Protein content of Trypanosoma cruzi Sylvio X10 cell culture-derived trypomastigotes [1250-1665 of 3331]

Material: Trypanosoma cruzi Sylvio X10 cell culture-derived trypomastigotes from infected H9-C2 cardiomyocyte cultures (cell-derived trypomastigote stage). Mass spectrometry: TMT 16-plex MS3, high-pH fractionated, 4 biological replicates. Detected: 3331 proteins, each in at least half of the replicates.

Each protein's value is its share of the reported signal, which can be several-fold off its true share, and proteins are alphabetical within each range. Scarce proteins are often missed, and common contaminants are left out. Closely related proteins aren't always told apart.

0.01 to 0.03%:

| Gene name | Protein name |
| --- | --- |
| ABCG1 | ABCG1 protein |
| C3747_100g81 | Uncharacterized protein |
| C3747_111g160 | LIM zinc-binding domain-containing protein |
| C3747_112g146 | non-specific serine/threonine protein kinase |
| C3747_115g134 | Uncharacterized protein |
| C3747_117g57 | UBL3-like ubiquitin domain-containing protein |
| C3747_121g64 | Calpain-like cysteine peptidase |
| C3747_136g78 | Ras-related protein Rab-14 |
| C3747_139g42 | Eukaryotic translation initiation factor 3 subunit h |
| C3747_13g392 | Putative katanin |
| C3747_13g41 | Putative arginine N-methyltransferase |
| C3747_140g34 | Uncharacterized protein |
| C3747_146g100 | cytochrome-b5 reductase |
| C3747_147g82 | C3H1-type domain-containing protein |
| C3747_148g66 | Double RNA binding domain protein 3 |
| C3747_14g1823c | Putative 60S acidic ribosomal protein P2 |
| C3747_15g186 | Putative centrin |
| C3747_16g216 | Uncharacterized protein |
| C3747_18g145 | Putative enoyl-CoA hydratase, mitochondrial |
| C3747_18g194 | Putative btb/poz domain containing protein |
| C3747_192g33 | Biogenesis of lysosome-related organelles complex 1 subunit 3 |
| C3747_193g74 | Putative ABC transporter |
| C3747_1g429 | HIT-type domain-containing protein |
| C3747_1g476 | Putative Unc104-like kinesin |
| C3747_20g38 | Tetratricopeptide repeat protein 29 |
| C3747_235g11 | Putative Cytoplasmic dynein 2 heavy chain (DYNC2H1) |
| C3747_23g130 | Uncharacterized protein |
| C3747_23g134 | Uncharacterized protein |
| C3747_252g6 | TerD domain-containing protein |
| C3747_261g20 | Uncharacterized protein |
| C3747_283g20 | Protein kinase domain |
| C3747_28g19 | valine--tRNA ligase |
| C3747_28g227 | Aldehyde dehydrogenase |
| C3747_28g351 | Dynein heavy chain region D6 P-loop domain-containing protein |
| C3747_28g85 | Reticulon-like protein |
| C3747_29g225 | AP-1 complex subunit gamma |
| C3747_2g257 | Plastid-encoded RNA polymerase subunit alpha |
| C3747_363g7 | Putative trans-sialidase, Group II |
| C3747_37g232 | Putative ras-related protein RAB5B |
| C3747_412g78c | Putative DNA-directed RNA polymerase subunit |
| C3747_41g1242c | Prefoldin subunit |
| C3747_47g239 | Uncharacterized protein |
| C3747_4g703 | Glutathione peroxidase |
| C3747_4g721 | protein disulfide-isomerase |
| C3747_4g735 | Leucine-rich repeat protein (LRRP) |
| C3747_62g185 | Putative actin |
| C3747_68g161 | Amastigote surface antigen |
| C3747_69g187 | Putative dynein arm light chain |
| C3747_6g225 | Uncharacterized protein |
| C3747_70g574c | Uncharacterized protein |
| C3747_70g81 | Putative ADP-ribosylation factor-like 2, arl2 |
| C3747_73g12 | Putative DnaJ chaperone protein |
| C3747_7g399 | Putative Eukaryotic translation initiation factor 4E type 5 |
| C3747_85g180 | Putative signal recognition particle |
| C3747_98g95 | Putative ATP-dependent zinc metallopeptidase |
| C3747_9g147 | Kinesin |
| C3747_9g393 | Uncharacterized protein |
| C3747_9g412 | Nuclear RNA export factor 1/2 |
| C4B63_101g13 | Uncharacterized protein |
| C4B63_101g37 | Microtubule-associated protein |
| C4B63_10g442 | Peroxin-7 |
| C4B63_112g23 | Putative pantothenate kinase subunit |
| C4B63_117g54 | Dynein axonemal assembly factor 10 |
| C4B63_11g84 | Cilia- and flagella-associated protein 251 |
| C4B63_123g35 | HEAT repeat-containing protein 1 |
| C4B63_128g56 | Putative Nudix hydrolase 2 |
| C4B63_12g251 | Flagellar-associated PapD-like |
| C4B63_12g294 | Putative intraflagellar transport protein A1 |
| C4B63_12g313 | Uncharacterized protein |
| C4B63_131g51 | Putative retrotransposon hot spot protein (RHS) |
| C4B63_132g12 | Putative trans-sialidase, Group V |
| C4B63_13g121 | Mitochondrial RNA binding complex 1 subunit |
| C4B63_13g191 | Uncharacterized protein |
| C4B63_13g258 | Protein MEMO1 |
| C4B63_13g297 | Putative Axonemal inner arm dynein light chain |
| C4B63_141g14 | Putative retrotransposon hot spot (RHS) protein |
| C4B63_144g24 | Putative monothiol glutaredoxin |
| C4B63_148g25 | Chaperonin HSP60, mitochondrial |
| C4B63_14g62 | Putative kinetoplast DNA-associated protein |
| C4B63_162g21 | Putative retrotransposon hot spot protein (RHS,) |
| C4B63_16g163 | Pyridoxal phosphate homeostasis protein |
| C4B63_16g95 | RNA helicase |
| C4B63_17g45 | Putative kinesin |
| C4B63_17g84 | Calpain catalytic domain-containing protein |
| C4B63_184g39 | Putative heat shock protein DNAJ |
| C4B63_186g10 | Putative G5-interacting protein |
| C4B63_188g47 | Uncharacterized protein |
| C4B63_189g12 | Nucleoporin |
| C4B63_18g30 | AP-4 complex subunit epsilon |
| C4B63_192g14 | OCRE domain-containing protein |
| C4B63_196g28 | Uncharacterized protein |
| C4B63_19g271 | Uncharacterized protein |
| C4B63_19g30 | cysteine desulfurase |
| C4B63_1g1215 | Mucin-associated surface protein (MASP) |
| C4B63_1g495 | Mucin-associated surface protein (MASP) |
| C4B63_1g533 | Mucin-associated surface protein (MASP) |
| C4B63_20g19 | Uncharacterized protein |
| C4B63_21g109 | Uncharacterized protein |
| C4B63_21g60 | Uncharacterized protein |
| C4B63_21g86 | Glutamic acid rich protein |
| C4B63_220g13 | Peptidyl-prolyl cis-trans isomerase |
| C4B63_233g11 | Nexin-dynein regulatory complex 4 |
| C4B63_23g191 | EF-hand domain-containing protein |
| C4B63_23g208 | Putative RNA polymerase-associated protein CTR9 |
| C4B63_249g22 | Putative dihydrolipoamide dehydrogenase |
| C4B63_24g190 | Importin N-terminal domain-containing protein |
| C4B63_258g18 | Putative lipase |
| C4B63_25g185 | Putative ATP-dependent RNA helicase |
| C4B63_25g229 | Uncharacterized protein |
| C4B63_25g240 | Putative Macro domain containing protein |
| C4B63_27g211 | Uncharacterized protein |
| C4B63_284g5 | Putative antigenic protein |
| C4B63_28g29 | Uncharacterized protein |
| C4B63_2g105 | Uncharacterized protein |
| C4B63_2g214 | Uncharacterized protein |
| C4B63_2g4 | ubiquitinyl hydrolase 1 |
| C4B63_2g412 | Putative R27-2 protein |
| C4B63_2g553 | BRO1 domain-containing protein |
| C4B63_2g779 | Present in the outer mitochondrial membrane proteome 7 |
| C4B63_2g85 | Autophagy-related protein 24 |
| C4B63_30g130 | Mitochondrial RNA binding complex 1 subunit |
| C4B63_30g212 | Uncharacterized protein |
| C4B63_31g109 | Putative ribose-phosphate pyrophosphokinase |
| C4B63_31g264 | aspartate carbamoyltransferase |
| C4B63_31g265 | Dihydroorotate dehydrogenase (fumarate) |
| C4B63_31g56 | Putative phosphoglycerate mutase protein |
| C4B63_32g213 | Uncharacterized protein |
| C4B63_330g12 | Eukaryotic translation initiation factor 4E-4 |
| C4B63_336g16 | Putative amino acid transporter |
| C4B63_338g16 | Putative cell cycle sequence binding phosphoprotein (RBP33) |
| C4B63_33g368 | Mucin-associated surface protein (MASP) |
| C4B63_354g9 | Putative ribosomal P protein AGP2beta-1 |
| C4B63_35g116 | N-terminal region of Chorein, a TM vesicle-mediated sorter family protein |
| C4B63_35g179 | Protein tyrosine phosphatase PRL-1 |
| C4B63_3g1116 | Mitochondrial carrier protein |
| C4B63_40g106 | AP-3 complex subunit beta |
| C4B63_40g127 | Uncharacterized protein |
| C4B63_40g29 | Flagella associated protein |
| C4B63_40g94 | Basal body component |
| C4B63_41g144 | Putative CCR4-NOT transcription complex subunit 2 |
| C4B63_41g208 | Serine/threonine-protein phosphatase |
| C4B63_42g221 | Kinesin-like protein |
| C4B63_42g223 | TBC1 domain family member 23 |
| C4B63_43g1065c | U6 snRNA-associated Sm-like protein LSm7p |
| C4B63_43g125 | Putative centromere/microtubule binding protein cbf5 |
| C4B63_43g142 | Putative mitochondrial structure specific endonuclease I (SSE-1) |
| C4B63_43g197 | Flagellum attachment zone protein 6 |
| C4B63_43g216 | Uncharacterized protein |
| C4B63_44g149 | ubiquitinyl hydrolase 1 |
| C4B63_44g188 | C2 domain-containing protein |
| C4B63_45g136 | Protein kinase domain-containing protein |
| C4B63_46g19 | Spindle assembly abnormal 4 |
| C4B63_46g27 | AAA+ ATPase domain-containing protein |
| C4B63_47g31 | adenylate kinase |
| C4B63_47g68 | Epsin |
| C4B63_47g81 | Uncharacterized protein |
| C4B63_483g4 | Putative retrotransposon hot spot (RHS) protein |
| C4B63_48g114 | MORN repeat-containing protein |
| C4B63_48g160 | Putative mitochondrial RNA binding complex 1 subunit |
| C4B63_49g113 | F-box and WD40 domain containing protein |
| C4B63_49g136 | glutathione-specific gamma-glutamylcyclotransferase |
| C4B63_49g162 | Putative 60S ribosomal protein L14 |
| C4B63_4g200 | Uncharacterized protein |
| C4B63_4g233 | PhoD-like phosphatase metallophosphatase domain-containing protein |
| C4B63_4g383 | Diphosphomevalonate decarboxylase |
| C4B63_4g431 | Intraflagellar transport protein 52 |
| C4B63_4g432 | Putative intraflagellar transport protein 80 |
| C4B63_4g462 | Putative arginase |
| C4B63_4g467 | CH-like domain-containing protein |
| C4B63_4g469 | C-CAP/cofactor C-like domain-containing protein |
| C4B63_4g477 | RNA helicase |
| C4B63_51g104 | Actyltransferase-like protein |
| C4B63_528g5 | Uncharacterized protein |
| C4B63_52g177 | Putative glutathione-S-transferase/glutaredoxin |
| C4B63_53g71 | Mucin-associated surface protein (MASP) |
| C4B63_55g168 | Uncharacterized protein |
| C4B63_56g46 | RNA helicase |
| C4B63_57g123 | Uncharacterized protein |
| C4B63_58g145 | Putative R27-2 protein |
| C4B63_58g59 | CHAT domain-containing protein |
| C4B63_58g67 | glutaryl-CoA dehydrogenase (ETF) |
| C4B63_59g118 | ribose-phosphate diphosphokinase |
| C4B63_5g39 | Mucin-associated surface protein (MASP) |
| C4B63_60g174 | adenylate kinase |
| C4B63_61g134 | Cilia- and flagella-associated protein 206 |
| C4B63_63g39 | EF-hand domain-containing protein |
| C4B63_63g88 | Rib72 protein-like protein |
| C4B63_64g186 | Putative trans-sialidase, Group V |
| C4B63_69g27 | Putative 35 kDa cyclophilin |
| C4B63_69g318c | Uncharacterized protein |
| C4B63_69g57c | Thioredoxin |
| C4B63_6g146 | Putative haloacid dehalogenase-like hydrolase |
| C4B63_6g259 | Translation initiation factor eIF2B subunit gamma |
| C4B63_6g532 | Saccharopine dehydrogenase NADP binding domain-containing protein |
| C4B63_76g30 | Putative prefoldin |
| C4B63_78g20 | Putative nucleolar RNA-binding protein |
| C4B63_7g147 | Uncharacterized protein |
| C4B63_7g203 | Putative antigenic protein |
| C4B63_7g258 | Right handed beta helix domain-containing protein |
| C4B63_7g282 | RNA helicase |
| C4B63_7g318 | Peroxisomal ATPase PEX1 |
| C4B63_7g380 | non-specific serine/threonine protein kinase |
| C4B63_7g428 | Uncharacterized protein |
| C4B63_81g98 | Uncharacterized protein |
| C4B63_84g74 | Uncharacterized protein |
| C4B63_84g75 | Uncharacterized protein |
| C4B63_86g2 | J domain-containing protein |
| C4B63_87g5 | Transmembrane 9 superfamily member |
| C4B63_89g48 | Mitochondrial RNA binding complex 1 subunit |
| C4B63_8g167 | Mucin-associated surface protein (MASP) |
| C4B63_8g35 | Putative dynein heavy chain |
| C4B63_8g47 | Putative telomerase component |
| C4B63_8g471 | J domain-containing protein |
| C4B63_8g48 | Putative dynein arm light chain |
| C4B63_8g505 | ER membrane protein complex subunit 7 beta-sandwich domain-containing protein |
| C4B63_91g81 | Putative trans-sialidase, Group II |
| C4B63_93g77 | Putative Suppressor of G2 allele of SKP1 |
| C4B63_95g6 | Putative trans-sialidase, Group V |
| C4B63_9g220 | Thioredoxin domain-containing protein |
| C4B63_9g521 | Uncharacterized protein |
| ECC02_000357 | sterol 22-desaturase |
| ECC02_001593 | Sialidase domain-containing protein |
| ECC02_003611 | MP44 |
| ECC02_004772 | NUP-1 protein |
| ECC02_004874 | EF-hand domain-containing protein |
| ECC02_005897 | Uncharacterized protein |
| ECC02_006587 | Adenosine monophosphate deaminase |
| ECC02_007307 | Letm1 RBD domain-containing protein |
| ECC02_007535 | Guide RNA-binding protein of 21 kDa |
| ECC02_008166 | 3-beta hydroxysteroid dehydrogenase/isomerase domain-containing protein |
| EIF6 | Eukaryotic translation initiation factor 6 |
| G0Z1N6 | Nucleoplasmin-like domain-containing protein |
| MOQ_004828 | Protein kinase, putative,serine/threonine protein kinase, putative |
| MOQ_006773 | Trans-sialidase, putative |
| MOQ_009016 | Guide RNA binding protein |
| MOQ_009355 | Uncharacterized protein |
| P40273 | Histone H1.M6.1 |
| Q9NB56 | Cruzipain |
| Tc00.1047053503541.40 | Uncharacterized protein |
| Tc00.1047053503865.60 | Uncharacterized protein |
| Tc00.1047053503897.70 | Uncharacterized protein |
| Tc00.1047053504057.97 | Suppressive immunomodulating factor |
| Tc00.1047053504105.190 | Gamma-soluble NSF attachment protein |
| Tc00.1047053504231.20 | Dymeclin |
| Tc00.1047053504717.10 | Divalent cation tolerance protein, putative |
| Tc00.1047053504867.40 | Acetyltransferase, putative |
| Tc00.1047053506007.40 | Mitogen-activated protein kinase |
| Tc00.1047053506247.310 | Cytochrome b5 heme-binding domain-containing protein |
| Tc00.1047053506295.160 | 3-methyl-2-oxobutanoate dehydrogenase (2-methylpropanoyl-transferring) |
| Tc00.1047053506327.30 | SCD domain-containing protein |
| Tc00.1047053506435.420 | EF-hand domain-containing protein |
| Tc00.1047053506513.110 | Peptidase T, putative |
| Tc00.1047053506559.380 | Centrin, putative |
| Tc00.1047053506661.150 | Nascent polypeptide-associated complex subunit alpha-like UBA domain-containing protein |
| Tc00.1047053506673.30 | Uncharacterized protein |
| Tc00.1047053506693.50 | Uncharacterized protein |
| Tc00.1047053506753.180 | Uncharacterized protein |
| Tc00.1047053506755.160 | AAA ATPase, putative |
| Tc00.1047053506933.30 | Ubiquitin-protein ligase-like |
| Tc00.1047053506957.110 | SNF-7-like protein, putative |
| Tc00.1047053506977.60 | MICOS complex subunit MIC10 |
| Tc00.1047053507019.80 | PDZ domain-containing protein |
| Tc00.1047053507159.30 | Uncharacterized protein |
| Tc00.1047053507491.59 | Ubiquitin-fold modifier 1 |
| Tc00.1047053507583.20 | Nucleolar protein, putative |
| Tc00.1047053507681.150 | 40S ribosomal protein S24 |
| Tc00.1047053507771.90 | Nuclear pore complex protein |
| Tc00.1047053508153.760 | Uncharacterized protein |
| Tc00.1047053508153.994 | Cytochrome c oxidase copper chaperone, putative |
| Tc00.1047053508303.4 | E2 ubiquitin-conjugating enzyme |
| Tc00.1047053508689.20 | RRM domain-containing protein |
| Tc00.1047053508741.140 | Probable imidazolonepropionase |
| Tc00.1047053508785.10 | Metaxin glutathione S-transferase domain-containing protein |
| Tc00.1047053508851.59 | ATP synthase, putative |
| Tc00.1047053508973.50 | Probable eukaryotic initiation factor 4A |
| Tc00.1047053509065.90 | DUF2817 domain-containing protein |
| Tc00.1047053509209.10 | Protein RER1 |
| Tc00.1047053509231.23 | Uncharacterized protein |
| Tc00.1047053509245.10 | Uncharacterized protein |
| Tc00.1047053509339.10 | Uncharacterized protein |
| Tc00.1047053509429.100 | PITH domain-containing protein |
| Tc00.1047053509509.20 | C-1-tetrahydrofolate synthase, cytoplasmic, putative |
| Tc00.1047053509683.70 | Outer arm dynein-like, putative |
| Tc00.1047053509733.100 | Translation elongation factor 1-beta, putative |
| Tc00.1047053509789.50 | Rab-like GTPase activating protein, putative |
| Tc00.1047053509793.30 | Kinetoplast DNA-associated protein, putative |
| Tc00.1047053509877.30 | Guanine nucleotide-binding protein beta subunit-like protein, putative |
| Tc00.1047053509979.90 | 60S ribosomal protein L35, putative |
| Tc00.1047053509999.90 | Carnitine/choline acetyltransferase, putative |
| Tc00.1047053510105.210 | Mitochondrial ATP-dependent zinc metallopeptidase, putative |
| Tc00.1047053510579.70 | Nascent polypeptide associated complex subunit, putative |
| Tc00.1047053510645.20 | Nuclear transcription factor, putative |
| Tc00.1047053510817.60 | Lysine decarboxylase-like protein |
| Tc00.1047053510877.120 | NADPH-dependent FMN/FAD containing oxidoreductase, putative |
| Tc00.1047053511047.40 | NADH-cytochrome b5 reductase |
| Tc00.1047053511181.50 | Mitochondrial processing peptidase, beta subunit, putative |
| Tc00.1047053511277.240 | V-type proton ATPase subunit C |
| Tc00.1047053511277.340 | Uncharacterized protein |
| Tc00.1047053511277.350 | Tubulin-specific chaperone, putative |
| Tc00.1047053511289.59 | HTH cro/C1-type domain-containing protein |
| Tc00.1047053511727.140 | phenylalanine--tRNA ligase |
| Tc00.1047053511867.190 | Tubulin gamma chain |
| TCDM_00077 | EF-hand domain-containing protein |
| TCDM_00263 | Uncharacterized protein |
| TCDM_00422 | Syntaxin 5 |
| TCDM_00444 | U2 small nuclear ribonucleoprotein 40K |
| TCDM_00469 | Protein SEY1 homolog |
| TCDM_00555 | IQ calmodulin-binding protein |
| TCDM_00560 | Methionine aminopeptidase |
| TCDM_00571 | Extracellular receptor |
| TCDM_00679 | AB hydrolase-1 domain-containing protein |
| TCDM_00752 | SUI1 domain-containing protein |
| TCDM_00773 | RNA helicase |
| TCDM_00902 | Clathrin coat assembly protein |
| TCDM_00967 | Cytochrome c oxidase assembly factor |
| TCDM_01149 | C2 domain-containing protein |
| TCDM_01271 | RRM domain-containing protein |
| TCDM_01302 | Uncharacterized protein |
| TCDM_01341 | Transmembrane protein |
| TCDM_01363 | Inosine/uridine-preferring nucleoside hydrolase domain-containing protein |
| TCDM_01418 | Intraflagellar transport complex B protein 46 C terminal-domain-containing protein |
| TCDM_01477 | Ubiquitin hydrolase |
| TCDM_01624 | Phosphoribosylpyrophosphate synthetase |
| TCDM_01746 | Phosphoacetylglucosamine mutase |
| TCDM_01810 | Uncharacterized protein |
| TCDM_01832 | Deoxyuridine triphosphatase |
| TCDM_01843 | Lanosterol synthase |
| TCDM_01846 | Uncharacterized protein |
| TCDM_01863 | Sodium stibogluconate resistance protein |
| TCDM_01902 | glutamine--fructose-6-phosphate transaminase (isomerizing) |
| TCDM_01947 | ABC transporter |
| TCDM_02024 | SUI1 domain-containing protein |
| TCDM_02035 | Nucleoporin |
| TCDM_02041 | WD repeat-containing protein 19 |
| TCDM_02151 | Chaperonin HSP60/CNP60 |
| TCDM_02209 | Conserved oligomeric Golgi complex subunit 2 |
| TCDM_02308 | UDP-galactopyranose mutase |
| TCDM_02337 | Phosphatidic acid phosphatase |
| TCDM_02425 | 1,2-Dihydroxy-3-keto-5-methylthiopentene dioxygenase |
| TCDM_02764 | Glycosylphosphatidylinositol (GPI) anchor |
| TCDM_03151 | Proliferating cell nuclear antigen |
| TCDM_03163 | Major vault protein |
| TCDM_03239 | Endonuclease G |
| TCDM_03291 | Uncharacterized protein |
| TCDM_03448 | Protein kinase domain-containing protein |
| TCDM_03530 | PSP1 C-terminal domain-containing protein |
| TCDM_03536 | L-2-hydroxyglutarate dehydrogenase, mitochondrial |
| TCDM_03640 | CBS domain-containing protein |
| TCDM_03645 | Endonuclease/exonuclease/phosphatase domain-containing protein |
| TCDM_03810 | Leucine-rich repeat protein |
| TCDM_04007 | Protein phosphatase |
| TCDM_04105 | Squalene monooxygenase |
| TCDM_04169 | Prokaryotic-type class I peptide chain release factors domain-containing protein |
| TCDM_04186 | 2-oxoisovalerate dehydrogenase subunit alpha |
| TCDM_04218 | Choline dehydrogenase |
| TCDM_04294 | Uncharacterized protein |
| TCDM_04340 | Uncharacterized protein |
| TCDM_04545 | Mitochondrial import receptor subunit |
| TCDM_04570 | Serine/threonine-protein phosphatase |
| TCDM_04587 | DNA repair protein RAD50 |
| TCDM_04625 | Calpain cysteine peptidase |
| TCDM_04674 | Vacuolar protein sorting-associated protein 35 |
| TCDM_04784 | RNA helicase |
| TCDM_04830 | Nucleoporin NSP1-like C-terminal domain-containing protein |
| TCDM_04857 | Multidrug resistance protein E |
| TCDM_05286 | Mitochondrial carrier protein |
| TCDM_05391 | Elongation of fatty acids protein |
| TCDM_05559 | Coiled-coil domain-containing protein 39 |
| TCDM_05635 | Uncharacterized protein |
| TCDM_05710 | Uncharacterized protein |
| TCDM_05764 | protein-synthesizing GTPase |
| TCDM_05787 | Uncharacterized protein |
| TCDM_05815 | B30.2/SPRY domain-containing protein |
| TCDM_05902 | PX domain-containing protein |
| TCDM_06028 | Peptidase S54 rhomboid domain-containing protein |
| TCDM_06051 | Uncharacterized protein |
| TCDM_06371 | Mitochondrial DEAD box protein |
| TCDM_06461 | Protein phosphatase 2C |
| TCDM_06586 | Uncharacterized protein |
| TCDM_06595 | Tyrosine aminotransferase |
| TCDM_07178 | Heterogeneous nuclear ribonucleoprotein H/F |
| TCDM_07270 | Leucine-rich repeat protein |
| TCDM_07278 | Dihydrolipoamide acetyltransferase component of pyruvate dehydrogenase complex |
| TCDM_07302 | Mitochondrial ATP-dependent zinc metallopeptidase |
| TCDM_07383 | Uncharacterized protein |
| TCDM_07607 | Nascent polypeptide-associated complex subunit beta |
| TCDM_07681 | C2 NT-type domain-containing protein |
| TCDM_07712 | Tetratricopeptide repeat protein 21B |
| TCDM_07735 | SURF1-like protein |
| TCDM_07787 | Thioredoxin |
| TCDM_07828 | Topoisomerase I C-terminal domain-containing protein |
| TCDM_07969 | Kinesin |
| TCDM_08160 | Poly(A)-specific ribonuclease PARN |
| TCDM_08186 | Leucine-rich repeat-containing protein 51 |
| TCDM_08190 | Uncharacterized protein |
| TCDM_08331 | ABC transporter |
| TCDM_08559 | Smr domain-containing protein |
| TCDM_08593 | Dynein regulatory complex subunit 2 |
| TCDM_08622 | Abnormal spindle-like microcephaly-associated protein ASH domain-containing protein |
| TCDM_08806 | Uncharacterized protein |
| TCDM_09119 | GDP-L-fucose synthase |
| TCDM_09216 | Protein kinase |
| TCDM_10060 | Sialidase domain-containing protein |
| TCDM_10292 | fructose-bisphosphatase |
| TCDM_10529 | 3,2-trans-enoyl-CoA isomerase |
| TCDM_10532 | Symplekin C-terminal domain-containing protein |
| TCDM_10925 | Lebercilin domain-containing protein |
| TCDM_11776 | Uncharacterized protein |
| TCDM_14072 | Uncharacterized protein |
| TCDM_14195 | Heat shock protein 20 |
| TCDM_14229 | DNA-directed RNA polymerase II/III subunit |
| TCDM_14247 | Ankyrin repeat protein |
| TCDM_14300 | Uncharacterized protein |
| TCDM_14453 | Ribose 5-phosphate isomerase |
| TCDM_14492 | Uncharacterized protein |
| TCDM_14519 | ADP-ribosylation factor-like protein 1 |